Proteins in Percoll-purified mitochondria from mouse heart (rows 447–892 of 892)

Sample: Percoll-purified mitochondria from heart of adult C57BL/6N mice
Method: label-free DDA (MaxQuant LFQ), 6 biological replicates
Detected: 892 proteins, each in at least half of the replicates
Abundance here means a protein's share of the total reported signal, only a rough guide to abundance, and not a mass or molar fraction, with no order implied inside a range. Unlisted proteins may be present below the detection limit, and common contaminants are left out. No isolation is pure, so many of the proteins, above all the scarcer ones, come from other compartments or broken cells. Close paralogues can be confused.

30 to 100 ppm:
gene_name	known_location
Aars2	mitochondrion
Acyp2	
Adck1	mitochondrion
Akap1	mitochondrion and endoplasmic reticulum
Alas1	mitochondrion
Apoh	secreted
Atpaf1	mitochondrion
Atpaf2	mitochondrion
Bcs1l	mitochondrion
Bola1	mitochondrion
Bpnt1	
Cbr2	mitochondrion
Chchd6	mitochondrion
Ckm	cytoplasm
Cmc2	mitochondrion
Coa7	mitochondrion
Cox17	mitochondrion and cytoplasm
Cpa3	cytoplasmic vesicle and secretory vesicle
Cpox	mitochondrion
Ctsd	lysosome and melanosome
Cuta	
Cyb5a	endoplasmic reticulum and microsome membrane
Cyb5r1	membrane
Dars2	mitochondrion
Dhrs1	endoplasmic reticulum
Dmac2l	mitochondrion
Dnajc28	
Ears2	mitochondrion
Etfrf1	mitochondrion
Fabp4	cytoplasm and nucleus
Fars2	mitochondrion
Fis1	mitochondrion and peroxisome
Gadd45gip1	mitochondrion and nucleus
Gatb	mitochondrion
Gcsh	mitochondrion
Ghitm	mitochondrion
Gls	mitochondrion and cytoplasm
Gm56451	
Gpd1l	cytoplasm
Grsf1	mitochondrion
H2ac20/Hist2h2aa1	nucleus and chromosome
H2bc4/H2bc9/H2bc18/…	nucleus and chromosome
Hagh	mitochondrion and cytoplasm
Hars2	mitochondrion
Hdhd5	
Hscb	cytoplasm and mitochondrion
Htra2	mitochondrion
Isca1	mitochondrion
Kif5b	cytoplasm and cytoskeleton
Lactb	mitochondrion
Ldb3	cytoplasm and perinuclear region
Lias	mitochondrion
Mavs	mitochondrion and peroxisome
Mcur1	mitochondrion
Mfn1	mitochondrion
Mix23	
Mrpl10	mitochondrion
Mrpl11	mitochondrion
Mrpl13	mitochondrion
Mrpl15	mitochondrion
Mrpl17	mitochondrion
Mrpl19	mitochondrion
Mrpl2	mitochondrion
Mrpl22	mitochondrion
Mrpl24	mitochondrion
Mrpl28	mitochondrion
Mrpl38	mitochondrion
Mrpl39	mitochondrion
Mrpl44	mitochondrion
Mrpl45	mitochondrion
Mrpl47	mitochondrion
Mrpl49	mitochondrion
Mrpl50	mitochondrion
Mrpl53	mitochondrion
Mrpl55	mitochondrion
Mrpl58	mitochondrion
Mrpl9	mitochondrion
Mrps15	mitochondrion
Mrps23	mitochondrion
Mrps26	mitochondrion
Mrps28	mitochondrion
Mrps30	mitochondrion
Mrps31	mitochondrion
Mrps34	mitochondrion
Mrps35	mitochondrion
Mrps5	mitochondrion
Mrps6	mitochondrion
Mrps9	mitochondrion
mt-Nd3	mitochondrion
Mtarc2	mitochondrion and peroxisome
Mtch1	mitochondrion
Mterf2	mitochondrion
Mtif2	mitochondrion
Naca	cytoplasm and nucleus
Nadk2	mitochondrion
Ndufaf3	nucleus and mitochondrion
Ndufaf5	mitochondrion
Ndufaf7	mitochondrion
Nme2	cytoplasm and cell projection
Nt5dc3	
Nubpl	mitochondrion
Nudt13	mitochondrion
Nudt8	mitochondrion
Pdpr	mitochondrion
Ppia	cytoplasm and secreted
Ppm1k	mitochondrion
Ppox	mitochondrion
Pptc7	mitochondrion
Ptrh2	mitochondrion
Rab11b	recycling endosome membrane and cytoplasmic vesicle
Rab1b	cytoplasm and membrane
Rab2a	endoplasmic reticulum and melanosome
Rab7a	cytoplasmic vesicle and phagosome membrane
Rap1b	cell membrane and cytoplasm
Rars2	mitochondrion
Rdh13	mitochondrion
Romo1	mitochondrion
Sars2	mitochondrion
Sco2	mitochondrion
Sdhaf2	mitochondrion
Serhl	cytoplasm and perinuclear region
Sirt3	mitochondrion and cytoplasm
Slc25a51	mitochondrion
Spryd4	
Srl	sarcoplasmic reticulum lumen and sarcoplasmic reticulum membrane
Stmp1	mitochondrion
Supv3l1	nucleus and mitochondrion
Surf1	mitochondrion
Synj2bp	mitochondrion and cytoplasm
Tefm	mitochondrion
Timm21	mitochondrion
Timm29	mitochondrion
Timm8a1	mitochondrion
Timmdc1	mitochondrion
Tmem126a	mitochondrion
Tmem177	mitochondrion
Tmem256	membrane
Tnnc1	
Tomm22	mitochondrion
Tomm5	mitochondrion
Uqcc1	mitochondrion and cytoplasmic vesicle
Uqcc5	mitochondrion
Vars2	mitochondrion
Vcp	cytoplasm and cytosol
Vim	cytoplasm and cytoskeleton
Yars2	mitochondrion

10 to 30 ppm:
gene	known_location
Abhd10	mitochondrion
Acaa1a	peroxisome
Acot7	cytoplasm and cytosol
Afg3l1	mitochondrion
Ahnak	
Ak1	cytoplasm
Aldh1l2	mitochondrion
Aldh9a1	cytoplasm and cytosol
Alkbh7	mitochondrion
Anxa2	secreted and extracellular space
Armc1	cytoplasm and mitochondrion
Armc10	endoplasmic reticulum and mitochondrion
Bsg	cell membrane and photoreceptor inner segment
Casq2	sarcoplasmic reticulum lumen
Ccdc127	
Cd36	cell membrane and apical cell membrane
Cebpzos	mitochondrion
Cma1	secreted and cytoplasmic granule
Cmc1	mitochondrion
Comtd1	membrane
Coq4	mitochondrion
Cox15	mitochondrion
Cox19	cytoplasm and cytosol
Cpt1a	mitochondrion
Cryz	cytoplasm
Csrp3	nucleus and cytoplasm
Ctsb	lysosome and melanosome
Cyb5b	mitochondrion
Dbi	endoplasmic reticulum and Golgi
Dcakd	
Diablo	mitochondrion and cytoplasm
Dnajc19	mitochondrion
Dtymk	
Echdc1	cytoplasm and cytosol
Ehd4	early endosome membrane and recycling endosome membrane
Fastkd2	mitochondrion
Fkbp8	mitochondrion
Flad1	cytoplasm
Fmc1	mitochondrion
Foxred1	mitochondrion
Fundc2	mitochondrion and nucleus
Gabra1	postsynaptic cell membrane and cell membrane
Gars1	cytoplasm and mitochondrion
Gatc	mitochondrion
Gfer	mitochondrion
Glrx2	mitochondrion and nucleus
Gpam	mitochondrion
Gpt2	
Gsr	mitochondrion and cytoplasm
Guf1	mitochondrion
Hax1	mitochondrion and endoplasmic reticulum
Hdhd2	
Hdhd3	
Hebp1	cytoplasm
Higd2a	mitochondrion
Hint3	cytoplasm and nucleus
Hsdl1	mitochondrion
Hspb1	cytoplasm and nucleus
Htatip2	cytoplasm
Irgm1	Golgi and cell membrane
Itsn2	cytoplasm
Kars1	cytoplasm and cytosol
Kgd4	mitochondrion
Kif5c	cytoplasm and cytoskeleton
Ldhb	cytoplasm and mitochondrion
Lipt1	mitochondrion
Lyrm2	mitochondrion
Lyrm9	
Mars2	mitochondrion
Mcpt4	
Mcu	mitochondrion
Mdh1	cytoplasm and cytosol
Mff	mitochondrion and peroxisome
Mpv17	mitochondrion
Mrpl14	mitochondrion
Mrpl16	mitochondrion
Mrpl18	mitochondrion
Mrpl21	mitochondrion
Mrpl23	mitochondrion
Mrpl27	mitochondrion
Mrpl3	mitochondrion
Mrpl32	mitochondrion
Mrpl4	mitochondrion
Mrpl43	mitochondrion
Mrpl48	mitochondrion
Mrpl54	mitochondrion
Mrps10	mitochondrion
Mrps14	mitochondrion
Mrps16	mitochondrion
Mrps17	mitochondrion
Mrps18b	mitochondrion
Mrps2	mitochondrion
Mrps21	mitochondrion
Mrps24	mitochondrion
Mrps25	mitochondrion
Mrps33	mitochondrion
Mtatp6	mitochondrion
Mtfr1l	mitochondrion
Mtif3	mitochondrion
Mtnd1	mitochondrion
Mtpap	cytoplasm and mitochondrion
Mul1	mitochondrion and peroxisome
Myom2	
Nars2	mitochondrion
Ndrg2	cytoplasm and perinuclear region
Ndufaf6	mitochondrion
Nit1	mitochondrion and cytoplasm
Nln	mitochondrion and cytoplasm
Npepps	cytoplasm and cytosol
Nppa	secreted and perikaryon
Nt5c3a	cytoplasm
Nudt2	
Nudt6	cytoplasm and nucleus
Nudt9	mitochondrion
Oma1	mitochondrion
Oxld1	
Pars2	mitochondrion
Pdf	mitochondrion
Pdp2	mitochondrion
Pet100	membrane and mitochondrion
Pgam2	
Pisd	mitochondrion and cytoplasm
Plin3	lipid droplet and endosome membrane
Pnpla8	endoplasmic reticulum and mitochondrion
Prdx1	cytoplasm
Prxl2a	cytoplasm and secreted
Ptpmt1	mitochondrion
Pyurf	mitochondrion
Qdpr	
Qrsl1	mitochondrion
Rab14	recycling endosome and early endosome membrane
Rab18	endoplasmic reticulum and Golgi
Rab21	endoplasmic reticulum and Golgi
Rab5a	cell membrane and early endosome membrane
Rab5b	cell membrane and early endosome membrane
Rab6a	Golgi and cytoplasmic vesicle
Rdh14	
Reep5	endoplasmic reticulum and sarcoplasmic reticulum membrane
Rexo2	mitochondrion and cytoplasm
Rhot1	mitochondrion
Rhot2	mitochondrion
Rmnd1	mitochondrion
Rplp2	
Rps27a/Uba52/Ubb/…	cytoplasm and nucleus
Rrbp1	endoplasmic reticulum
Sdhaf4	mitochondrion
Serpinh1	endoplasmic reticulum
Slc25a35	mitochondrion
Slc25a46	mitochondrion
Smim12	membrane
Smim20	mitochondrion and secreted
Smim26	
Smim8	membrane
Smpx	
Stom	cell membrane and cytoplasm
Tamm41	mitochondrion
Them4	cell membrane and cell projection
Thnsl1	
Timm10b	mitochondrion
Timm17b	mitochondrion
Timm23	mitochondrion
Tmem11	mitochondrion
Tmem14c	mitochondrion
Tmlhe	mitochondrion
Trak1	cytoplasm and nucleus
Trim72	cell membrane and sarcolemma
Trmt10c	mitochondrion
Trmu	mitochondrion
Trnt1	mitochondrion and cytoplasm
Tstd3	
Ttc19	mitochondrion
Ucp3	mitochondrion
Uqcc6	mitochondrion
Vapb	endoplasmic reticulum
Wars2	mitochondrion
Xpnpep3	mitochondrion and cytoplasm

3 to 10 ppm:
gene	known_location
1700010I14Rik	
2310061I04Rik	
Ado	
Aimp1	nucleus and cytoplasm
Aldh1l1	cytoplasm and cytosol
Apoa1	secreted
Apoa2	secreted
Atpsckmt	mitochondrion
Card19	endoplasmic reticulum and mitochondrion
Cavin1	membrane and caveola
Cdh13	cell membrane and cytoplasm
Chchd7	mitochondrion
Cisd2	endoplasmic reticulum and mitochondrion
Ckap4	endoplasmic reticulum and cell membrane
Coa6	mitochondrion
Dhrs7b	endoplasmic reticulum
Dmac2	mitochondrion
Dnajc4	membrane
Dnlz	mitochondrion
Dnpep	cytoplasm
Ehd1	recycling endosome membrane and early endosome membrane
Ehd2	cell membrane and membrane
Ehd3	recycling endosome membrane and cell membrane
Exog	mitochondrion
Fam185a	
Fdx2	mitochondrion
Fhit	cytoplasm and nucleus
Fn3k	
Gpd1	cytoplasm
Gpx1	cytoplasm and mitochondrion
Guk1	photoreceptor inner segment and cytoplasm
H1-2	nucleus and chromosome
H4c1	nucleus and chromosome
Higd1a	mitochondrion
Hspb6	cytoplasm and nucleus
Ktn1	
Lamp1	lysosome and endosome membrane
Metap1d	mitochondrion
Mfn2	mitochondrion
Mien1	cytoplasm and cytosol
Mif	secreted and cytoplasm
Mocs1	
Mrm2	mitochondrion
Mrpl20	mitochondrion
Mrpl33	mitochondrion
Mrpl34	mitochondrion
Mrpl51	mitochondrion
Mrpl57	mitochondrion
Mrps11	mitochondrion
Mrps12	mitochondrion
Mtg1	mitochondrion
Mto1	mitochondrion
Mtrf1l	mitochondrion
Mtrfr	mitochondrion
Myoz2	cytoplasm and myofibril
Ncbp2as2	
Nme3	mitochondrion and cytoplasm
Nqo1	cytoplasm and cytosol
Nsun4	mitochondrion
Parl	mitochondrion and nucleus
Pdlim5	postsynaptic density and presynapse
Pet117	mitochondrion
Pfkm	cytoplasm and cell projection
Pgam5	mitochondrion
Pgls	cytoplasm
Pgs1	mitochondrion
Plin4	cell membrane and cytoplasm
Prdx2	cytoplasm
Ptcd2	mitochondrion
Pygm	
Q9CRC3	
Rab35	cell membrane and membrane
Rab5c	cell membrane and early endosome membrane
Rab9a	cell membrane and endoplasmic reticulum
Rac1	cell membrane and melanosome
Rala	cell membrane and cleavage furrow
Rmdn3	mitochondrion and cytoplasm
Rpia	
Rpl4	cytoplasm
Rpl6	cytoplasm and cytosol
Rpl7	cytoplasm
Rplp0	nucleus and cytoplasm
Ryr2	sarcoplasmic reticulum membrane
Selenoo	mitochondrion
Slc25a19	mitochondrion
Slc25a29	mitochondrion
Slc25a34	mitochondrion
Slc27a1	cell membrane and mitochondrion
Slc35a4	
Smyd1	cytoplasm and nucleus
Stard7	mitochondrion
TCAIM	mitochondrion
Tf	secreted
Tfb1m	mitochondrion
Tfb2m	mitochondrion
Tmem141	membrane
Tmem186	mitochondrion
Tpp1	lysosome and melanosome
Trabd	
Triap1	mitochondrion
Txn	nucleus and cytoplasm
Uqcc3	mitochondrion
Uqcc4	mitochondrion

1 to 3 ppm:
gene_name	known_location
Adck5	membrane
Adss1	cytoplasm and membrane
Bnip3	mitochondrion
Dnah14	
Dnaja2	membrane
Dnajc15	mitochondrion
Elac2	mitochondrion and nucleus
Immp2l	mitochondrion
Mief2	mitochondrion
Mtfmt	mitochondrion
Nif3l1	cytoplasm and nucleus
Noa1	mitochondrion
Pcbp1	nucleus and cytoplasm
Pkp2	nucleus and cell junction
Plin5	lipid droplet and cytoplasm
Rcc1l	mitochondrion
Sdhaf3	mitochondrion
Serpina1c/Serpina1a	secreted
Tango2	cytoplasm and mitochondrion
Timm17a	mitochondrion
Ugp2	cytoplasm